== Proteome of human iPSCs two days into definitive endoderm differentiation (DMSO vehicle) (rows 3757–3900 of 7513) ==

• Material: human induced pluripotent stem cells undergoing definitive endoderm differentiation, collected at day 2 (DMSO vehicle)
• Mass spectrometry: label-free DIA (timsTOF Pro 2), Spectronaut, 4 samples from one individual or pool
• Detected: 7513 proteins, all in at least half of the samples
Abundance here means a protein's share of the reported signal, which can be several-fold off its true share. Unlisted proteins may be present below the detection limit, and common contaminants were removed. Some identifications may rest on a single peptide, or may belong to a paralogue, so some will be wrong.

{"gene": "ARHGEF40", "description": "Rho guanine nucleotide exchange factor 40", "share (ppm)": 34, "detected in": "4/4"}
{"gene": "COA5", "description": "Cytochrome c oxidase assembly factor 5", "share (ppm)": 34, "detected in": "4/4"}
{"gene": "NDEL1", "description": "Nuclear distribution protein nudE-like 1", "share (ppm)": 34, "detected in": "2/4"}
{"gene": "NSUN5", "description": "28S rRNA (cytosine-C(5))-methyltransferase", "share (ppm)": 34, "detected in": "4/4"}
{"gene": "WNT5A", "description": "Protein Wnt-5a", "share (ppm)": 34, "detected in": "4/4"}
{"gene": "PITPNA", "description": "Phosphatidylinositol transfer protein alpha isoform", "share (ppm)": 34, "detected in": "4/4"}
{"gene": "SH3GLB2", "description": "Endophilin-B2", "share (ppm)": 33, "detected in": "4/4"}
{"gene": "S100A11", "description": "Protein S100-A11", "share (ppm)": 33, "detected in": "4/4"}
{"gene": "REEP6", "description": "Receptor expression-enhancing protein 6", "share (ppm)": 33, "detected in": "4/4"}
{"gene": "PAXBP1", "description": "PAX3- and PAX7-binding protein 1", "share (ppm)": 33, "detected in": "4/4"}
{"gene": "ASCC2", "description": "Activating signal cointegrator 1 complex subunit 2", "share (ppm)": 33, "detected in": "4/4"}
{"gene": "NUDT1", "description": "Oxidized purine nucleoside triphosphate hydrolase", "share (ppm)": 33, "detected in": "4/4"}
{"gene": "NELFB", "description": "Negative elongation factor B", "share (ppm)": 33, "detected in": "4/4"}
{"gene": "CRYM", "description": "Ketimine reductase mu-crystallin", "share (ppm)": 33, "detected in": "4/4"}
{"gene": "LIPA", "description": "Lysosomal acid lipase/cholesteryl ester hydrolase", "share (ppm)": 33, "detected in": "4/4"}
{"gene": "STX4", "description": "Syntaxin-4", "share (ppm)": 33, "detected in": "4/4"}
{"gene": "ANXA4", "description": "Annexin A4", "share (ppm)": 33, "detected in": "4/4"}
{"gene": "INTS7", "description": "Integrator complex subunit 7", "share (ppm)": 33, "detected in": "4/4"}
{"gene": "FZD7", "description": "Frizzled-7", "share (ppm)": 33, "detected in": "4/4"}
{"gene": "KCTD3", "description": "BTB/POZ domain-containing protein KCTD3", "share (ppm)": 33, "detected in": "4/4"}
{"gene": "SC5D", "description": "Lathosterol oxidase", "share (ppm)": 33, "detected in": "4/4"}
{"gene": "MTARC2", "description": "Mitochondrial amidoxime reducing component 2", "share (ppm)": 33, "detected in": "4/4"}
{"gene": "RWDD4", "description": "RWD domain-containing protein 4", "share (ppm)": 33, "detected in": "4/4"}
{"gene": "CEP170", "description": "Centrosomal protein of 170 kDa", "share (ppm)": 33, "detected in": "4/4"}
{"gene": "PSME4", "description": "Proteasome activator complex subunit 4", "share (ppm)": 33, "detected in": "4/4"}
{"gene": "DAXX", "description": "Death domain-associated protein 6", "share (ppm)": 33, "detected in": "4/4"}
{"gene": "MAD2L2", "description": "Mitotic spindle assembly checkpoint protein MAD2B", "share (ppm)": 33, "detected in": "4/4"}
{"gene": "VAT1L", "description": "Synaptic vesicle membrane protein VAT-1 homolog-like", "share (ppm)": 33, "detected in": "4/4"}
{"gene": "ARID2", "description": "AT-rich interactive domain-containing protein 2", "share (ppm)": 33, "detected in": "4/4"}
{"gene": "NFATC2IP", "description": "NFATC2-interacting protein", "share (ppm)": 33, "detected in": "4/4"}
{"gene": "FTSJ1", "description": "tRNA (cytidine(32)/guanosine(34)-2'-O)-methyltransferase", "share (ppm)": 33, "detected in": "4/4"}
{"gene": "TTI1", "description": "TELO2-interacting protein 1 homolog", "share (ppm)": 33, "detected in": "4/4"}
{"gene": "PKN1", "description": "Serine/threonine-protein kinase N1", "share (ppm)": 33, "detected in": "4/4"}
{"gene": "ABCD3", "description": "ATP-binding cassette sub-family D member 3", "share (ppm)": 33, "detected in": "4/4"}
{"gene": "MED4", "description": "Mediator of RNA polymerase II transcription subunit 4", "share (ppm)": 33, "detected in": "4/4"}
{"gene": "KIF23", "description": "Kinesin-like protein KIF23", "share (ppm)": 33, "detected in": "4/4"}
{"gene": "PRR36", "description": "Proline-rich protein 36", "share (ppm)": 33, "detected in": "4/4"}
{"gene": "HAPLN1", "description": "Hyaluronan and proteoglycan link protein 1", "share (ppm)": 33, "detected in": "4/4"}
{"gene": "FBLN1", "description": "Fibulin-1", "share (ppm)": 33, "detected in": "4/4"}
{"gene": "LZTFL1", "description": "Leucine zipper transcription factor-like protein 1", "share (ppm)": 33, "detected in": "4/4"}
{"gene": "LANCL2", "description": "LanC-like protein 2", "share (ppm)": 33, "detected in": "4/4"}
{"gene": "TTK", "description": "Dual specificity protein kinase TTK", "share (ppm)": 33, "detected in": "4/4"}
{"gene": "RCC1L", "description": "RCC1-like G exchanging factor-like protein", "share (ppm)": 33, "detected in": "4/4"}
{"gene": "NSUN5P1", "description": "Putative NOL1/NOP2/Sun domain family member 5B", "share (ppm)": 33, "detected in": "4/4"}
{"gene": "ZCCHC9", "description": "Zinc finger CCHC domain-containing protein 9", "share (ppm)": 33, "detected in": "4/4"}
{"gene": "AUH", "description": "Methylglutaconyl-CoA hydratase, mitochondrial", "share (ppm)": 33, "detected in": "4/4"}
{"gene": "EIF2AK4", "description": "eIF-2-alpha kinase GCN2", "share (ppm)": 33, "detected in": "4/4"}
{"gene": "C1GALT1", "description": "Glycoprotein-N-acetylgalactosamine 3-beta-galactosyltransferase 1", "share (ppm)": 33, "detected in": "4/4"}
{"gene": "IGFBPL1", "description": "Insulin-like growth factor-binding protein-like 1", "share (ppm)": 33, "detected in": "4/4"}
{"gene": "LEMD3", "description": "Inner nuclear membrane protein Man1", "share (ppm)": 33, "detected in": "4/4"}
{"gene": "INHBA", "description": "Inhibin beta A chain", "share (ppm)": 33, "detected in": "4/4"}
{"gene": "TIMM17B", "description": "Mitochondrial import inner membrane translocase subunit Tim17-B", "share (ppm)": 33, "detected in": "4/4"}
{"gene": "ABCC1", "description": "Multidrug resistance-associated protein 1", "share (ppm)": 33, "detected in": "4/4"}
{"gene": "LDAH", "description": "Lipid droplet-associated hydrolase", "share (ppm)": 33, "detected in": "4/4"}
{"gene": "RPA2", "description": "Replication protein A 32 kDa subunit", "share (ppm)": 33, "detected in": "4/4"}
{"gene": "SYNGR1", "description": "Synaptogyrin-1", "share (ppm)": 33, "detected in": "3/4"}
{"gene": "RAB30", "description": "Ras-related protein Rab-30", "share (ppm)": 33, "detected in": "4/4"}
{"gene": "USP42", "description": "Ubiquitin carboxyl-terminal hydrolase 42", "share (ppm)": 33, "detected in": "4/4"}
{"gene": "MEX3D", "description": "RNA-binding protein MEX3D", "share (ppm)": 33, "detected in": "4/4"}
{"gene": "ISY1", "description": "Pre-mRNA-splicing factor ISY1 homolog", "share (ppm)": 33, "detected in": "4/4"}
{"gene": "HMOX2", "description": "Heme oxygenase 2", "share (ppm)": 33, "detected in": "4/4"}
{"gene": "DIAPH3", "description": "Protein diaphanous homolog 3", "share (ppm)": 33, "detected in": "4/4"}
{"gene": "NOM1", "description": "Nucleolar MIF4G domain-containing protein 1", "share (ppm)": 33, "detected in": "4/4"}
{"gene": "PLTP", "description": "Phospholipid transfer protein", "share (ppm)": 33, "detected in": "4/4"}
{"gene": "TTL", "description": "Tubulin--tyrosine ligase", "share (ppm)": 33, "detected in": "4/4"}
{"gene": "GATA4", "description": "Transcription factor GATA-4", "share (ppm)": 33, "detected in": "4/4"}
{"gene": "CHMP7", "description": "Charged multivesicular body protein 7", "share (ppm)": 33, "detected in": "4/4"}
{"gene": "SMARCD3", "description": "SWI/SNF-related matrix-associated actin-dependent regulator of chromatin subfamily D member 3", "share (ppm)": 33, "detected in": "4/4"}
{"gene": "ANK2", "description": "Ankyrin-2", "share (ppm)": 33, "detected in": "4/4"}
{"gene": "KAT2A", "description": "Histone acetyltransferase KAT2A", "share (ppm)": 33, "detected in": "4/4"}
{"gene": "SORL1", "description": "Sortilin-related receptor", "share (ppm)": 33, "detected in": "4/4"}
{"gene": "NUBP1", "description": "Cytosolic Fe-S cluster assembly factor NUBP1", "share (ppm)": 33, "detected in": "4/4"}
{"gene": "BNIP1", "description": "Vesicle transport protein SEC20", "share (ppm)": 33, "detected in": "4/4"}
{"gene": "ATP5IF1", "description": "ATPase inhibitor, mitochondrial", "share (ppm)": 33, "detected in": "4/4"}
{"gene": "HAUS5", "description": "HAUS augmin-like complex subunit 5", "share (ppm)": 33, "detected in": "4/4"}
{"gene": "CERS4", "description": "Ceramide synthase 4", "share (ppm)": 33, "detected in": "4/4"}
{"gene": "VPS16", "description": "Vacuolar protein sorting-associated protein 16 homolog", "share (ppm)": 33, "detected in": "4/4"}
{"gene": "ERCC3", "description": "General transcription and DNA repair factor IIH helicase/translocase subunit XPB", "share (ppm)": 33, "detected in": "4/4"}
{"gene": "PYCR3", "description": "Pyrroline-5-carboxylate reductase 3", "share (ppm)": 33, "detected in": "4/4"}
{"gene": "PDSS2", "description": "All trans-polyprenyl-diphosphate synthase PDSS2", "share (ppm)": 33, "detected in": "4/4"}
{"gene": "AIF1L", "description": "Allograft inflammatory factor 1-like", "share (ppm)": 33, "detected in": "4/4"}
{"gene": "SNF8", "description": "Vacuolar-sorting protein SNF8", "share (ppm)": 33, "detected in": "4/4"}
{"gene": "PHF14", "description": "PHD finger protein 14", "share (ppm)": 33, "detected in": "4/4"}
{"gene": "FARP1", "description": "FERM, ARHGEF and pleckstrin domain-containing protein 1", "share (ppm)": 33, "detected in": "4/4"}
{"gene": "TDRP", "description": "Testis development-related protein", "share (ppm)": 33, "detected in": "4/4"}
{"gene": "DNAH17", "description": "Dynein axonemal heavy chain 17", "share (ppm)": 33, "detected in": "4/4"}
{"gene": "CTCF", "description": "Transcriptional repressor CTCF", "share (ppm)": 33, "detected in": "4/4"}
{"gene": "TMEM123", "description": "Porimin", "share (ppm)": 33, "detected in": "4/4"}
{"gene": "TAF1L", "description": "Transcription initiation factor TFIID subunit 1-like", "share (ppm)": 32, "detected in": "4/4"}
{"gene": "ADPRS", "description": "ADP-ribosylhydrolase ARH3", "share (ppm)": 32, "detected in": "4/4"}
{"gene": "EPB41", "description": "Protein 4.1", "share (ppm)": 32, "detected in": "4/4"}
{"gene": "FMC1", "description": "Protein FMC1 homolog", "share (ppm)": 32, "detected in": "4/4"}
{"gene": "CPSF4", "description": "Cleavage and polyadenylation specificity factor subunit 4", "share (ppm)": 32, "detected in": "4/4"}
{"gene": "PANK4", "description": "4'-phosphopantetheine phosphatase", "share (ppm)": 32, "detected in": "4/4"}
{"gene": "PTCD3", "description": "Small ribosomal subunit protein mS39", "share (ppm)": 32, "detected in": "4/4"}
{"gene": "ABRAXAS2", "description": "BRISC complex subunit Abraxas 2", "share (ppm)": 32, "detected in": "4/4"}
{"gene": "MTR", "description": "Methionine synthase", "share (ppm)": 32, "detected in": "4/4"}
{"gene": "PHF3", "description": "PHD finger protein 3", "share (ppm)": 32, "detected in": "4/4"}
{"gene": "DNAJC13", "description": "DnaJ homolog subfamily C member 13", "share (ppm)": 32, "detected in": "4/4"}
{"gene": "CYP1B1", "description": "Cytochrome P450 1B1", "share (ppm)": 32, "detected in": "4/4"}
{"gene": "DPCD", "description": "Protein DPCD", "share (ppm)": 32, "detected in": "4/4"}
{"gene": "XRCC1", "description": "DNA repair protein XRCC1", "share (ppm)": 32, "detected in": "4/4"}
{"gene": "IL17RD", "description": "Interleukin-17 receptor D", "share (ppm)": 32, "detected in": "4/4"}
{"gene": "TP53RK", "description": "EKC/KEOPS complex subunit TP53RK", "share (ppm)": 32, "detected in": "4/4"}
{"gene": "PCF11", "description": "Pre-mRNA cleavage complex 2 protein Pcf11", "share (ppm)": 32, "detected in": "4/4"}
{"gene": "MPZL1", "description": "Myelin protein zero-like protein 1", "share (ppm)": 32, "detected in": "4/4"}
{"gene": "OCLN", "description": "Occludin", "share (ppm)": 32, "detected in": "4/4"}
{"gene": "CLPP", "description": "ATP-dependent Clp protease proteolytic subunit, mitochondrial", "share (ppm)": 32, "detected in": "4/4"}
{"gene": "CYB5A", "description": "Cytochrome b5", "share (ppm)": 32, "detected in": "4/4"}
{"gene": "CTDNEP1", "description": "CTD nuclear envelope phosphatase 1", "share (ppm)": 32, "detected in": "4/4"}
{"gene": "MOB4", "description": "MOB-like protein phocein", "share (ppm)": 32, "detected in": "4/4"}
{"gene": "BCL2L13", "description": "Bcl-2-like protein 13", "share (ppm)": 32, "detected in": "4/4"}
{"gene": "FUNDC2", "description": "FUN14 domain-containing protein 2", "share (ppm)": 32, "detected in": "4/4"}
{"gene": "GUSB", "description": "Beta-glucuronidase", "share (ppm)": 32, "detected in": "4/4"}
{"gene": "RP2", "description": "Protein XRP2", "share (ppm)": 32, "detected in": "4/4"}
{"gene": "KAT6B", "description": "Histone acetyltransferase KAT6B", "share (ppm)": 32, "detected in": "4/4"}
{"gene": "PPM1H", "description": "Protein phosphatase 1H", "share (ppm)": 32, "detected in": "4/4"}
{"gene": "MANBA", "description": "Beta-mannosidase", "share (ppm)": 32, "detected in": "4/4"}
{"gene": "L3HYPDH", "description": "Trans-3-hydroxy-L-proline dehydratase", "share (ppm)": 32, "detected in": "4/4"}
{"gene": "IGF1R", "description": "Insulin-like growth factor 1 receptor", "share (ppm)": 32, "detected in": "4/4"}
{"gene": "NUP42", "description": "Nucleoporin NUP42", "share (ppm)": 32, "detected in": "4/4"}
{"gene": "CHST4", "description": "Carbohydrate sulfotransferase 4", "share (ppm)": 32, "detected in": "4/4"}
{"gene": "GHDC", "description": "GH3 domain-containing protein", "share (ppm)": 32, "detected in": "4/4"}
{"gene": "ZNF579", "description": "Zinc finger protein 579", "share (ppm)": 32, "detected in": "4/4"}
{"gene": "FANCG", "description": "Fanconi anemia group G protein", "share (ppm)": 32, "detected in": "4/4"}
{"gene": "GTPBP3", "description": "5-taurinomethyluridine-[tRNA] synthase subunit GTPB3, mitochondrial", "share (ppm)": 32, "detected in": "4/4"}
{"gene": "ELP4", "description": "Elongator complex protein 4", "share (ppm)": 32, "detected in": "4/4"}
{"gene": "SLU7", "description": "Pre-mRNA-splicing factor SLU7", "share (ppm)": 32, "detected in": "4/4"}
{"gene": "TADA3", "description": "Transcriptional adapter 3", "share (ppm)": 32, "detected in": "4/4"}
{"gene": "CLN6", "description": "Ceroid-lipofuscinosis neuronal protein 6", "share (ppm)": 32, "detected in": "4/4"}
{"gene": "SELENOK", "description": "Selenoprotein K", "share (ppm)": 32, "detected in": "4/4"}
{"gene": "RRP7A", "description": "Ribosomal RNA-processing protein 7 homolog A", "share (ppm)": 32, "detected in": "4/4"}
{"gene": "USP33", "description": "Ubiquitin carboxyl-terminal hydrolase 33", "share (ppm)": 32, "detected in": "4/4"}
{"gene": "SMAD1", "description": "Mothers against decapentaplegic homolog 1", "share (ppm)": 32, "detected in": "4/4"}
{"gene": "TUBGCP3", "description": "Gamma-tubulin complex component 3", "share (ppm)": 32, "detected in": "4/4"}
{"gene": "VAV2", "description": "Guanine nucleotide exchange factor VAV2", "share (ppm)": 32, "detected in": "4/4"}
{"gene": "PHLPP1", "description": "PH domain leucine-rich repeat-containing protein phosphatase 1", "share (ppm)": 32, "detected in": "4/4"}
{"gene": "HIRIP3", "description": "HIRA-interacting protein 3", "share (ppm)": 32, "detected in": "4/4"}
{"gene": "YEATS4", "description": "YEATS domain-containing protein 4", "share (ppm)": 32, "detected in": "4/4"}
{"gene": "KLHL7", "description": "Kelch-like protein 7", "share (ppm)": 32, "detected in": "4/4"}
{"gene": "RBM7", "description": "RNA-binding protein 7", "share (ppm)": 32, "detected in": "4/4"}
{"gene": "PRC1", "description": "Protein regulator of cytokinesis 1", "share (ppm)": 32, "detected in": "4/4"}
{"gene": "EIF2B2", "description": "Translation initiation factor eIF2B subunit beta", "share (ppm)": 32, "detected in": "4/4"}
{"gene": "NTHL1", "description": "Endonuclease III-like protein 1", "share (ppm)": 32, "detected in": "4/4"}